== Brain phospholipids in Cre-positive Plp1-iCKO-Myrf mice fed Sob-AM2 versus control chow, 12 weeks after tamoxifen ==

Sob-AM2 is a brain-penetrant amide prodrug of sobetirome, a thyroid hormone receptor agonist, and is being tested as a way to promote remyelination. Cre-positive Plp1-iCKO-Myrf mice, which demyelinate after tamoxifen deletes the transcription factor Myrf from mature oligodendrocytes, received chow containing Sob-AM2 or control chow from 2 weeks after tamoxifen. Whole brains were compared at 12 weeks.

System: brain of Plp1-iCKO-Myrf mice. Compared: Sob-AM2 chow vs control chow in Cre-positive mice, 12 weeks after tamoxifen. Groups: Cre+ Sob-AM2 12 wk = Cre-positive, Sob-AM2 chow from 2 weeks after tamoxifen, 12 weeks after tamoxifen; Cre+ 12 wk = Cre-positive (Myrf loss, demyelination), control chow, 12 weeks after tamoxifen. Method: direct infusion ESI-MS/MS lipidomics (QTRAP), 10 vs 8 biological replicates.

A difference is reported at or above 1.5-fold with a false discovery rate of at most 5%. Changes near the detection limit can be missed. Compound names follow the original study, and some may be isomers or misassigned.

Of 278 compounds tested, none was higher and 11 lower in “Cre+ Sob-AM2 12 wk” than in “Cre+ 12 wk”.

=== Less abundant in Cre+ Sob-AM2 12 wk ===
PE 38:3: 5.6×, 10/10 agree, q=0.0003; PC O-38:3: 2.3×, 8/10 agree, q=0.04; PI 36:5: 2.2×, 10/10 agree, q=0.001; PC 38:3: 2×, 10/10 agree, q=0.0003; PC 36:5: 1.7×, 10/10 agree, q=2e-05; PI 38:3: 1.7×, 6/6 agree, q=0.05; SM 18:1;O2/24:0: 1.7×, 9/10 agree, q=0.02; PC O-40:5: 1.6×, 9/10 agree, q=0.02; PC 38:0: 1.6×, 10/10 agree, q=0.02; PC 36:3: 1.5×, 10/10 agree, q=0.0003; PC O-38:2: 1.5×, 10/10 agree, q=0.004.

All species that pass the test are lower, led by PE 38:3 and followed by other species with three double bonds such as PC 38:3, PC O-38:3 and PI 38:3. Such species usually carry a 20:3 fatty acid, but this method does not resolve chain composition. Thyroid hormone signalling is known to influence fatty acid desaturation.